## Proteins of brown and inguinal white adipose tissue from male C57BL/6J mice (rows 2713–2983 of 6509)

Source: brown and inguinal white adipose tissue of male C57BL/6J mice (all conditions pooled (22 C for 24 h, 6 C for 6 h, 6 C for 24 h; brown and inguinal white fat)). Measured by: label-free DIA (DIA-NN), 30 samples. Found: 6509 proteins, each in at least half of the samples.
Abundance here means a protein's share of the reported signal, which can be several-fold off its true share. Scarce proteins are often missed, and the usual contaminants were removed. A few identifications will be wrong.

2713. Fam177a1 (Protein FAM177A1); 33 ppm
2714. Cox16 (Cytochrome c oxidase assembly protein COX16 homolog, mitochondrial); 33 ppm
2715. Prmt5 (Protein arginine N-methyltransferase 5); 33 ppm
2716. Wdfy4 (WD repeat- and FYVE domain-containing protein 4); 33 ppm
2717. Parp14 (Protein mono-ADP-ribosyltransferase PARP14); 33 ppm
2718. Pspc1 (Paraspeckle component 1); 33 ppm
2719. Afg3l1 (Mitochondrial inner membrane m-AAA protease component AFG3L1); 33 ppm
2720. Msrb3 (Methionine-R-sulfoxide reductase B3, mitochondrial); 33 ppm
2721. Myct1 (Myc target protein 1); 33 ppm
2722. Skt (Sickle tail protein); 33 ppm
2723. Csk (Tyrosine-protein kinase CSK); 33 ppm
2724. Ccdc124 (Coiled-coil domain-containing protein 124); 33 ppm
2725. Nt5c2 (Cytosolic purine 5'-nucleotidase); 33 ppm
2726. Ints1 (Integrator complex subunit 1); 33 ppm
2727. Pex5 (Peroxisomal targeting signal 1 receptor); 33 ppm
2728. Ccdc167 (Coiled-coil domain-containing protein 167); 33 ppm
2729. Scfd2 (Sec1 family domain-containing protein 2); 33 ppm
2730. Tmem186 (Transmembrane protein 186); 33 ppm
2731. Cd163 (Scavenger receptor cysteine-rich type 1 protein M130); 33 ppm
2732. Rab3gap2 (Rab3 GTPase-activating protein non-catalytic subunit); 33 ppm
2733. Stk38l (Serine/threonine-protein kinase 38-like); 33 ppm
2734. Arsb (Arylsulfatase B); 32 ppm
2735. Mrpl49 (Large ribosomal subunit protein mL49); 32 ppm
2736. Ddi2 (Protein DDI1 homolog 2); 32 ppm
2737. Pip4p1 (Type 1 phosphatidylinositol 4,5-bisphosphate 4-phosphatase); 32 ppm
2738. Adprh (ADP-ribosylhydrolase ARH1); 32 ppm
2739. Vac14 (Protein VAC14 homolog); 32 ppm
2740. Rab6b (Ras-related protein Rab-6B); 32 ppm
2741. Gmds (GDP-mannose 4,6 dehydratase); 32 ppm
2742. Slc43a1 (Large neutral amino acids transporter small subunit 3); 32 ppm
2743. Ralgapb (Ral GTPase-activating protein subunit beta); 32 ppm
2744. Exoc3 (Exocyst complex component 3); 32 ppm
2745. Dars2 (Aspartate--tRNA ligase, mitochondrial); 32 ppm
2746. Mrpl16 (Large ribosomal subunit protein uL16m); 32 ppm
2747. Casp8 (Caspase-8); 32 ppm
2748. Ifi204 (Interferon-activable protein 204); 32 ppm
2749. Drap1 (Dr1-associated corepressor); 32 ppm
2750. Tcerg1 (Transcription elongation regulator 1); 32 ppm
2751. Mybbp1a (Myb-binding protein 1A); 32 ppm
2752. Rangap1 (Ran GTPase-activating protein 1); 32 ppm
2753. Ctps2 (CTP synthase 2); 32 ppm
2754. Dock1 (Dedicator of cytokinesis protein 1); 32 ppm
2755. Smurf1 (E3 ubiquitin-protein ligase SMURF1); 32 ppm
2756. Abcd1 (ATP-binding cassette sub-family D member 1); 32 ppm
2757. Smarcb1 (SWI/SNF-related matrix-associated actin-dependent regulator of chromatin subfamily B member 1); 32 ppm
2758. Cdk17 (Cyclin-dependent kinase 17); 32 ppm
2759. Snap23 (Synaptosomal-associated protein 23); 32 ppm
2760. P4ha1 (Prolyl 4-hydroxylase subunit alpha-1); 32 ppm
2761. Mrpl48 (Large ribosomal subunit protein mL48); 32 ppm
2762. Bola2 (BolA-like protein 2); 32 ppm
2763. Ckmt2 (Creatine kinase S-type, mitochondrial); 32 ppm
2764. Eif1ax (Eukaryotic translation initiation factor 1A, X-chromosomal); 32 ppm
2765. Cyp1a1 (Cytochrome P450 1A1); 32 ppm
2766. Ttc1 (Tetratricopeptide repeat protein 1); 32 ppm
2767. Tcea1 (Transcription elongation factor A protein 1); 32 ppm
2768. Myh6 (Myosin-6); 32 ppm
2769. Nfib (Nuclear factor 1 B-type); 32 ppm
2770. Nadk (NAD kinase); 32 ppm
2771. Rpl36a (Large ribosomal subunit protein eL42); 32 ppm
2772. Thop1 (Thimet oligopeptidase); 32 ppm
2773. Immp2l (Mitochondrial inner membrane protease subunit 2); 32 ppm
2774. Mid1ip1 (Mid1-interacting protein 1); 32 ppm
2775. Pcmtd1 (Protein-L-isoaspartate O-methyltransferase domain-containing protein 1); 32 ppm
2776. Dnajc13 (DnaJ heat shock protein family (Hsp40) member C13); 31 ppm
2777. Proc (Vitamin K-dependent protein C); 31 ppm
2778. Apip (Methylthioribulose-1-phosphate dehydratase); 31 ppm
2779. Pdcl3 (Phosducin-like protein 3); 31 ppm
2780. Ptdss2 (Phosphatidylserine synthase 2); 31 ppm
2781. Ppp2r5b (Serine/threonine-protein phosphatase 2A 56 kDa regulatory subunit beta isoform); 31 ppm
2782. Tpr (Nucleoprotein TPR); 31 ppm
2783. Mrps14 (Small ribosomal subunit protein uS14m); 31 ppm
2784. Tacc1 (Transforming acidic coiled-coil-containing protein 1); 31 ppm
2785. Ubfd1 (Ubiquitin domain-containing protein UBFD1); 31 ppm
2786. Igkv5-39 (Immunoglobulin kappa variable 5-39); 31 ppm
2787. Gnl1 (Guanine nucleotide-binding protein-like 1); 31 ppm
2788. Slc25a23 (Mitochondrial adenyl nucleotide antiporter SLC25A23); 31 ppm
2789. Gapvd1 (GTPase-activating protein and VPS9 domain-containing protein 1); 31 ppm
2790. Stab1 (Stabilin-1); 31 ppm
2791. Irs1 (Insulin receptor substrate 1); 31 ppm
2792. Pglyrp2 (N-acetylmuramoyl-L-alanine amidase); 31 ppm
2793. Bola1 (BolA-like protein 1); 31 ppm
2794. Lactb (Serine beta-lactamase-like protein LACTB, mitochondrial); 31 ppm
2795. Clock (Circadian locomoter output cycles protein kaput); 31 ppm
2796. Fkbp7 (Peptidyl-prolyl cis-trans isomerase FKBP7); 31 ppm
2797. Npl (N-acetylneuraminate lyase); 31 ppm
2798. Rab32 (Ras-related protein Rab-32); 31 ppm
2799. Hcls1 (Hematopoietic lineage cell-specific protein); 31 ppm
2800. Plod3 (Multifunctional procollagen lysine hydroxylase and glycosyltransferase LH3); 31 ppm
2801. Rars2 (Probable arginine--tRNA ligase, mitochondrial); 31 ppm
2802. Hscb (Iron-sulfur cluster co-chaperone protein HscB); 31 ppm
2803. Comtd1 (Catechol O-methyltransferase domain-containing protein 1); 31 ppm
2804. Nup58 (Nucleoporin p58/p45); 31 ppm
2805. Acox3 (Peroxisomal acyl-coenzyme A oxidase 3); 31 ppm
2806. Prpsap2 (Phosphoribosyl pyrophosphate synthase-associated protein 2); 31 ppm
2807. Lemd2 (LEM domain-containing protein 2); 31 ppm
2808. Mterf2 (Transcription termination factor 2, mitochondrial); 31 ppm
2809. Cdk5rap2 (CDK5 regulatory subunit-associated protein 2); 31 ppm
2810. Entpd5 (Ectonucleoside triphosphate diphosphohydrolase 5); 31 ppm
2811. Pgap1 (GPI inositol-deacylase); 31 ppm
2812. Amfr (E3 ubiquitin-protein ligase AMFR); 31 ppm
2813. Lrg1 (Leucine-rich HEV glycoprotein); 31 ppm
2814. Synpo (Synaptopodin); 31 ppm
2815. Atp9b (Probable phospholipid-transporting ATPase IIB); 31 ppm
2816. Nrip1 (Nuclear receptor-interacting protein 1); 31 ppm
2817. Eif3m (Eukaryotic translation initiation factor 3 subunit M); 31 ppm
2818. Pex6 (Peroxisomal ATPase PEX6); 31 ppm
2819. Scn7a (Sodium channel protein type 7 subunit alpha); 31 ppm
2820. Kyat1 (Kynurenine--oxoglutarate transaminase 1); 31 ppm
2821. Tgfb1i1 (Transforming growth factor beta-1-induced transcript 1 protein); 31 ppm
2822. Derl2 (Derlin-2); 31 ppm
2823. Polr2b (DNA-directed RNA polymerase II subunit RPB2); 31 ppm
2824. Igfals (Insulin-like growth factor-binding protein complex acid labile subunit); 31 ppm
2825. Hacl1 (2-hydroxyacyl-CoA lyase 1); 31 ppm
2826. Anp32e (Acidic leucine-rich nuclear phosphoprotein 32 family member E); 31 ppm
2827. Naa50 (N-alpha-acetyltransferase 50); 31 ppm
2828. Vps11 (Vacuolar protein sorting-associated protein 11 homolog); 31 ppm
2829. Pltp (Phospholipid transfer protein); 31 ppm
2830. Top2b (DNA topoisomerase 2-beta); 31 ppm
2831. Ptprm (Receptor-type tyrosine-protein phosphatase mu); 31 ppm
2832. Tial1 (Nucleolysin TIAR); 31 ppm
2833. Hdgfl3 (Hepatoma-derived growth factor-related protein 3); 31 ppm
2834. Timm8a1 (Mitochondrial import inner membrane translocase subunit Tim8 A); 31 ppm
2835. Iscu (Iron-sulfur cluster assembly enzyme ISCU); 31 ppm
2836. Polr1d (Polymerase (RNA) I polypeptide D); 31 ppm
2837. Igf2r (Cation-independent mannose-6-phosphate receptor); 31 ppm
2838. Naa10 (N-alpha-acetyltransferase 10); 31 ppm
2839. Trappc8 (Trafficking protein particle complex 8); 31 ppm
2840. Lrrc40 (Leucine-rich repeat-containing protein 40); 31 ppm
2841. Efl1 (Elongation factor-like GTPase 1); 31 ppm
2842. Vcan (Versican core protein); 31 ppm
2843. Bccip (BRCA2 and CDKN1A-interacting protein); 31 ppm
2844. Naglu (Naglu); 30 ppm
2845. Gpt2 (Alanine aminotransferase 2); 30 ppm
2846. Arfgef2 (Brefeldin A-inhibited guanine nucleotide-exchange protein 2); 30 ppm
2847. Dera (Deoxyribose-phosphate aldolase); 30 ppm
2848. Nudcd2 (NudC domain-containing protein 2); 30 ppm
2849. Vps45 (Vacuolar protein sorting-associated protein 45); 30 ppm
2850. Vars2 (Valine--tRNA ligase, mitochondrial); 30 ppm
2851. Mpv17l2 (Mpv17-like protein 2); 30 ppm
2852. Slc44a1 (Choline transporter-like protein 1); 30 ppm
2853. Exoc7 (Exocyst complex component 7); 30 ppm
2854. Mybpc2 (Myosin-binding protein C, fast-type); 30 ppm
2855. Rwdd1 (RWD domain-containing protein 1); 30 ppm
2856. Mrps9 (Small ribosomal subunit protein uS9m); 30 ppm
2857. Actn2 (Alpha-actinin-2); 30 ppm
2858. Fyco1 (FYVE and coiled-coil domain-containing protein 1); 30 ppm
2859. Mob2 (MOB kinase activator 2); 30 ppm
2860. HBB1 (Hemoglobin beta chain subunit); 30 ppm
2861. Scrn2 (Secernin-2); 30 ppm
2862. Rab12 (Ras-related protein Rab-12); 30 ppm
2863. Gbp6 (Guanylate-binding protein 6); 30 ppm
2864. Mospd1 (Motile sperm domain-containing protein 1); 30 ppm
2865. Strn (Striatin); 30 ppm
2866. Mgat1 (Alpha-1,3-mannosyl-glycoprotein 2-beta-N-acetylglucosaminyltransferase); 30 ppm
2867. Smarcc2 (SWI/SNF complex subunit SMARCC2); 30 ppm
2868. Cmtr1 (Cap-specific mRNA (nucleoside-2'-O-)-methyltransferase 1); 30 ppm
2869. Stx17 (Syntaxin-17); 30 ppm
2870. Dcun1d1 (DCN1-like protein 1); 30 ppm
2871. Zc3hav1 (Zinc finger CCCH-type antiviral protein 1); 30 ppm
2872. Phpt1 (14 kDa phosphohistidine phosphatase); 30 ppm
2873. Nav3 (Neuron navigator 3); 30 ppm
2874. Stk38 (Serine/threonine-protein kinase 38); 30 ppm
2875. Aebp1 (Adipocyte enhancer-binding protein 1); 30 ppm
2876. Slk (STE20-like serine/threonine-protein kinase); 30 ppm
2877. Ldb3 (LIM domain-binding protein 3); 30 ppm
2878. Kif5a (Kinesin heavy chain isoform 5A); 30 ppm
2879. Mark2 (Serine/threonine-protein kinase MARK2); 30 ppm
2880. Cul1 (Cullin-1); 30 ppm
2881. Alox5ap (Arachidonate 5-lipoxygenase-activating protein); 30 ppm
2882. Diaph2 (Protein diaphanous homolog 2); 30 ppm
2883. Prcp (Lysosomal Pro-X carboxypeptidase); 30 ppm
2884. Vwf (von Willebrand factor); 30 ppm
2885. Enpp4 (Bis(5'-adenosyl)-triphosphatase enpp4); 30 ppm
2886. Hmox1 (Heme oxygenase 1); 30 ppm
2887. Rab4b (Ras-related protein Rab-4B); 30 ppm
2888. Oga (Protein O-GlcNAcase); 30 ppm
2889. Mtus1 (Microtubule-associated tumor suppressor 1 homolog); 30 ppm
2890. Ddo (D-aspartate oxidase); 30 ppm
2891. Marchf5 (E3 ubiquitin-protein ligase MARCHF5); 30 ppm
2892. Mrpl27 (Large ribosomal subunit protein bL27m); 30 ppm
2893. Atxn10 (Ataxin-10); 30 ppm
2894. Ccdc90b (Coiled-coil domain-containing protein 90B, mitochondrial); 30 ppm
2895. Washc5 (WASH complex subunit 5); 29 ppm
2896. Prpf3 (U4/U6 small nuclear ribonucleoprotein Prp3); 29 ppm
2897. Sik2 (Serine/threonine-protein kinase SIK2); 29 ppm
2898. Iqgap2 (Ras GTPase-activating-like protein IQGAP2); 29 ppm
2899. Col3a1 (Collagen alpha-1(III) chain); 29 ppm
2900. Cbx1 (Chromobox protein homolog 1); 29 ppm
2901. Cnpy3 (Protein canopy homolog 3); 29 ppm
2902. Odr4 (Protein odr-4 homolog); 29 ppm
2903. Gatad2a (Transcriptional repressor p66 alpha); 29 ppm
2904. Mrpl51 (Large ribosomal subunit protein mL51); 29 ppm
2905. Rcc2 (Protein RCC2); 29 ppm
2906. Fmr1 (Fragile X messenger ribonucleoprotein 1); 29 ppm
2907. Pptc7 (Protein phosphatase PTC7 homolog); 29 ppm
2908. Selenof (Selenoprotein F); 29 ppm
2909. Syne2 (Nesprin-2); 29 ppm
2910. Colgalt1 (Procollagen galactosyltransferase 1); 29 ppm
2911. Fam114a1 (Protein Noxp20); 29 ppm
2912. Polr2a (DNA-directed RNA polymerase II subunit RPB1); 29 ppm
2913. Man2a1 (Alpha-mannosidase 2); 29 ppm
2914. Mbnl1 (Muscleblind-like protein 1); 29 ppm
2915. Uckl1 (Uridine-cytidine kinase-like 1); 29 ppm
2916. Gns (N-acetylglucosamine-6-sulfatase); 29 ppm
2917. Hgs (Hepatocyte growth factor-regulated tyrosine kinase substrate); 29 ppm
2918. Palld (Palladin); 29 ppm
2919. Retreg3 (Reticulophagy regulator 3); 29 ppm
2920. Rbp4 (Retinol-binding protein 4); 29 ppm
2921. Prpf40a (Pre-mRNA-processing factor 40 homolog A); 29 ppm
2922. Srprb (Signal recognition particle receptor subunit beta); 29 ppm
2923. Pqbp1 (Polyglutamine-binding protein 1); 29 ppm
2924. Cutc (Copper homeostasis protein cutC homolog); 29 ppm
2925. Plekhf2 (Pleckstrin homology domain-containing family F member 2); 29 ppm
2926. Pfn2 (Profilin-2); 29 ppm
2927. Ppp6r1 (Serine/threonine-protein phosphatase 6 regulatory subunit 1); 29 ppm
2928. Itm2b (Integral membrane protein 2B); 29 ppm
2929. Ypel5 (Protein yippee-like 5); 29 ppm
2930. Clasp2 (CLIP-associating protein 2); 29 ppm
2931. Myh2 (Myosin-2); 29 ppm
2932. Erlin1 (Erlin-1); 29 ppm
2933. Pctp (Phosphatidylcholine transfer protein); 29 ppm
2934. Wdr13 (WD repeat-containing protein 13); 29 ppm
2935. Ada (Adenosine deaminase); 29 ppm
2936. Cnrip1 (CB1 cannabinoid receptor-interacting protein 1); 29 ppm
2937. Dynlrb1 (Dynein light chain roadblock-type 1); 29 ppm
2938. Dhrs3 (Short-chain dehydrogenase/reductase 3); 29 ppm
2939. Pals2 (Protein PALS2); 29 ppm
2940. Acsl4 (Long-chain-fatty-acid--CoA ligase 4); 29 ppm
2941. Alas1 (5-aminolevulinate synthase, non-specific, mitochondrial); 29 ppm
2942. Niban2 (Protein Niban 2); 29 ppm
2943. Sirt2 (NAD-dependent protein deacetylase sirtuin-2); 29 ppm
2944. Lclat1 (Lysocardiolipin acyltransferase 1); 29 ppm
2945. Pmvk (Phosphomevalonate kinase); 29 ppm
2946. Phf5a (PHD finger-like domain-containing protein 5A); 29 ppm
2947. Thyn1 (Thymocyte nuclear protein 1); 29 ppm
2948. Armc8 (Armadillo repeat-containing protein 8); 29 ppm
2949. Bicd2 (Protein bicaudal D homolog 2); 29 ppm
2950. Saraf (Store-operated calcium entry-associated regulatory factor); 29 ppm
2951. Pdia5 (Protein disulfide-isomerase A5); 29 ppm
2952. Uros (Uroporphyrinogen-III synthase); 29 ppm
2953. As3mt (Arsenite methyltransferase); 28 ppm
2954. Dennd4c (DENN domain-containing protein 4C); 28 ppm
2955. Kbtbd11 (Kelch repeat and BTB domain-containing protein 11); 28 ppm
2956. Osbpl2 (Oxysterol-binding protein-related protein 2); 28 ppm
2957. Slc29a1 (Equilibrative nucleoside transporter 1); 28 ppm
2958. Ltbp4 (Latent-transforming growth factor beta-binding protein 4); 28 ppm
2959. Src (Proto-oncogene tyrosine-protein kinase Src); 28 ppm
2960. Fbp2 (Fructose-1,6-bisphosphatase isozyme 2); 28 ppm
2961. Pfdn1 (Prefoldin subunit 1); 28 ppm
2962. Smpd2 (Sphingomyelin phosphodiesterase 2); 28 ppm
2963. Guf1 (Translation factor Guf1, mitochondrial); 28 ppm
2964. Gpc4 (Glypican-4); 28 ppm
2965. Gosr2 (Golgi SNAP receptor complex member 2); 28 ppm
2966. Arsa (Arylsulfatase A); 28 ppm
2967. Cnot10 (CCR4-NOT transcription complex subunit 10); 28 ppm
2968. Plscr3 (Phospholipid scramblase 3); 28 ppm
2969. Sspn (Sarcospan); 28 ppm
2970. Loxl1 (Lysyl oxidase homolog 1); 28 ppm
2971. Cd63 (CD63 antigen); 28 ppm
2972. Cxadr (Coxsackievirus and adenovirus receptor homolog); 28 ppm
2973. Pofut1 (GDP-fucose protein O-fucosyltransferase 1); 28 ppm
2974. Osgep (tRNA N6-adenosine threonylcarbamoyltransferase); 28 ppm
2975. Arpc1a (Actin-related protein 2/3 complex subunit 1A); 28 ppm
2976. H2-Aa (H-2 class II histocompatibility antigen, A-B alpha chain); 28 ppm
2977. Stx18 (Syntaxin-18); 28 ppm
2978. Agrn (Agrin); 28 ppm
2979. Bnip1 (Vesicle transport protein SEC20); 28 ppm
2980. Gatd1 (Glutamine amidotransferase-like class 1 domain-containing protein 1); 28 ppm
2981. Arhgap29 (Rho GTPase-activating protein 29); 28 ppm
2982. Psmf1 (Proteasome inhibitor PI31 subunit); 28 ppm
2983. Use1 (Vesicle transport protein USE1); 28 ppm